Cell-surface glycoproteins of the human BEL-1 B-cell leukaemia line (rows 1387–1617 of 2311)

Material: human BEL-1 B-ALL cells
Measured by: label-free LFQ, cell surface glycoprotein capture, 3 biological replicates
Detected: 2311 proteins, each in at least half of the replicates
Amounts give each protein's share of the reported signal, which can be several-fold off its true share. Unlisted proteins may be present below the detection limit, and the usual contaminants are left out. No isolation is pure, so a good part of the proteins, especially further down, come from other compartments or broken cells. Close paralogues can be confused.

Rank	Symbol	Amount (ppm)	Found in
1387	HMOX2	41	3/3
1388	RIOX1	41	3/3
1389	RABL6	41	3/3
1390	APOBEC3C	41	3/3
1391	BTN3A3	41	3/3
1392	ILVBL	41	3/3
1393	QSOX2	41	3/3
1394	EIF2B3	41	3/3
1395	HM13	41	3/3
1396	NIPSNAP2	41	3/3
1397	GK/GK3	41	3/3
1398	PROCR	41	3/3
1399	MAD2L1	40	3/3
1400	RIOK2	40	3/3
1401	FCGRT	40	3/3
1402	ECHS1	40	3/3
1403	PTRH2	40	3/3
1404	CACYBP	40	3/3
1405	IDI1	40	3/3
1406	HS2ST1	40	3/3
1407	ARGLU1	40	3/3
1408	ARAF	40	3/3
1409	SAE1	40	3/3
1410	PSMD10	40	3/3
1411	ASCC3	40	3/3
1412	SKIC3	40	3/3
1413	NUDC	40	3/3
1414	NDUFV2	40	3/3
1415	PHF8	40	3/3
1416	ORC3	40	3/3
1417	UBTF	40	3/3
1418	SNRPA1	39	3/3
1419	LUC7L3	39	3/3
1420	TFB1M	39	3/3
1421	AUP1	39	3/3
1422	G3BP2	39	3/3
1423	FRYL	39	3/3
1424	COQ5	39	3/3
1425	MRPL22	39	3/3
1426	PDXDC1/PDXDC2P	39	2/3
1427	PSME2	39	3/3
1428	SCARF1	39	3/3
1429	HSDL1	39	3/3
1430	TYMS	39	3/3
1431	SLC22A16	38	3/3
1432	DUT	38	3/3
1433	UTP6	38	3/3
1434	LAIR1	38	3/3
1435	PCYOX1L	38	3/3
1436	VPS4A	38	3/3
1437	GTF3C5	38	3/3
1438	WASHC5	38	3/3
1439	TGFBR1	38	3/3
1440	SCCPDH	38	3/3
1441	MRPL9	38	3/3
1442	PPP2R5D	38	3/3
1443	ERP29	38	3/3
1444	SRSF10	38	3/3
1445	CHD1	37	3/3
1446	NPC1	37	3/3
1447	HMGB2	37	3/3
1448	MAN2B1	37	3/3
1449	LIG1	37	3/3
1450	ERGIC3	37	3/3
1451	HLA-F	37	3/3
1452	PCYOX1	37	3/3
1453	SLC5A3	37	3/3
1454	KIFC1	37	3/3
1455	MAP4	37	3/3
1456	ABCF3	37	3/3
1457	MRPL23	37	3/3
1458	SMARCE1	37	3/3
1459	PGRMC1	36	3/3
1460	EDC4	36	3/3
1461	PTPN2	36	3/3
1462	SKIC2	36	3/3
1463	PHIP	36	3/3
1464	TRA2B	36	3/3
1465	SLC25A19	36	3/3
1466	MYCBP2	36	3/3
1467	MRPS35	36	3/3
1468	LAT2	36	3/3
1469	USP11	36	3/3
1470	CDK5	36	3/3
1471	L2HGDH	36	3/3
1472	CLPTM1L	36	3/3
1473	SLC6A9	36	3/3
1474	ATXN2L	36	3/3
1475	SNAP23	36	3/3
1476	SENP3	36	3/3
1477	ARF6	36	3/3
1478	MBNL1/MBNL2	36	3/3
1479	TRPM2	36	3/3
1480	PA2G4	36	3/3
1481	INF2	36	3/3
1482	PPP6R3	36	3/3
1483	SERINC3	35	3/3
1484	POM121	35	3/3
1485	HNRNPAB	35	3/3
1486	ATRN	35	3/3
1487	SEPTIN2	35	3/3
1488	DDX23	35	3/3
1489	EIF5B	35	3/3
1490	NDUFAB1	35	3/3
1491	POLR2H	35	3/3
1492	ZBTB33	35	3/3
1493	SEC31A	35	3/3
1494	PDCD6	35	3/3
1495	DDB1	35	3/3
1496	GNS	35	3/3
1497	NIBAN3	35	3/3
1498	CRIP1	35	2/3
1499	POLD3	35	3/3
1500	BCKDHA	35	3/3
1501	GAK	34	3/3
1502	MRPL39	34	2/3
1503	DNASE1L1	34	3/3
1504	ZNF384	34	3/3
1505	ELOB	34	3/3
1506	SAMHD1	34	3/3
1507	RER1	34	3/3
1508	GNB2	34	3/3
1509	AP1G1	34	3/3
1510	LRRFIP1	34	3/3
1511	ZMPSTE24	34	3/3
1512	CRTAP	34	3/3
1513	PRPS2	34	3/3
1514	SRRT	34	3/3
1515	RAB3GAP1	34	3/3
1516	MTREX	34	3/3
1517	MRPL50	33	3/3
1518	RBM5	33	3/3
1519	TRAM1	33	3/3
1520	MRPL41	33	3/3
1521	CTSD	33	3/3
1522	UTP11	33	3/3
1523	LRCH4	33	3/3
1524	ARPC1B	33	3/3
1525	PIGT	33	3/3
1526	LRRC41	33	3/3
1527	CDK9	33	3/3
1528	CD37	33	3/3
1529	PUM1	32	3/3
1530	PMPCA	32	3/3
1531	ADAM15	32	3/3
1532	EXOC2	32	3/3
1533	TAP1	32	3/3
1534	CAP1	32	3/3
1535	PRPF4	32	3/3
1536	APP	32	2/3
1537	IDH3G	32	3/3
1538	NUCB2	32	3/3
1539	GARS1	32	3/3
1540	ASMTL	32	3/3
1541	SLC11A2	32	3/3
1542	ERH	32	2/3
1543	TAPBP	32	2/3
1544	SLC25A32	32	3/3
1545	ZMYM3	32	3/3
1546	RAB27A	32	3/3
1547	XAB2	32	3/3
1548	DBT	32	2/3
1549	STXBP3	32	3/3
1550	SLC12A4	32	3/3
1551	SF3B5	32	3/3
1552	DDX28	32	3/3
1553	PDHX	32	3/3
1554	POLR2L	32	3/3
1555	ELMO1	31	3/3
1556	NDUFA4	31	2/3
1557	LEF1	31	3/3
1558	VPS51	31	3/3
1559	SUZ12	31	3/3
1560	NLRX1	31	3/3
1561	DNTTIP2	31	3/3
1562	ELP3	31	3/3
1563	PAF1	31	3/3
1564	ITPA	31	2/3
1565	COPS2	31	3/3
1566	TLR1	31	3/3
1567	GNG5	31	3/3
1568	AQR	31	3/3
1569	ZNF638	31	3/3
1570	MRPL24	31	3/3
1571	CLK3	31	3/3
1572	ABI1	31	3/3
1573	METTL13	31	3/3
1574	EXOC4	30	3/3
1575	VPS35	30	3/3
1576	PTDSS1	30	2/3
1577	GRPEL1	30	3/3
1578	HIBCH	30	3/3
1579	PPIG	30	2/3
1580	RRM1	30	3/3
1581	ZNF207	30	3/3
1582	TMEM43	30	3/3
1583	CPM	30	3/3
1584	RHOT1	30	3/3
1585	CCAR1	30	3/3
1586	GOLIM4	30	3/3
1587	AKAP8	30	3/3
1588	PPP3CA/PPP3CB	30	3/3
1589	FYTTD1	30	3/3
1590	GALNT7	30	3/3
1591	RRP8	30	3/3
1592	LMBRD2	30	3/3
1593	GAPVD1	30	3/3
1594	TXNDC5	30	3/3
1595	MRPL47	29	3/3
1596	PSMA4	29	3/3
1597	TIMM29	29	3/3
1598	FASTKD2	29	2/3
1599	MCM3AP	29	3/3
1600	TRIP12	29	3/3
1601	PGAM1/PGAM2	29	3/3
1602	SEC24C	29	3/3
1603	ACTL6A	29	3/3
1604	RECQL	29	3/3
1605	BMS1	29	3/3
1606	GOLM2	29	3/3
1607	DCAF1	29	3/3
1608	USP36	29	3/3
1609	PYGB	29	3/3
1610	PIGU	29	2/3
1611	SASH3	29	3/3
1612	TLR6	29	3/3
1613	TP53BP1	29	3/3
1614	DNM1L	29	3/3
1615	TUBB3	29	3/3
1616	WDR3	29	2/3
1617	ALDH9A1	29	3/3